PG 18:0_16:1

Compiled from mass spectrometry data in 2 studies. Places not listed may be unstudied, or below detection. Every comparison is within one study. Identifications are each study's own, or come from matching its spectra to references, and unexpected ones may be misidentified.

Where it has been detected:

• aerial parts (Arabidopsis thaliana); 1 study
• fruit (Fragaria x ananassa); 1 study
• leaf (Ocimum basilicum); 1 study
• aerial parts (Oryza sativa); 1 study
• aerial parts (Solanum melongena); 1 study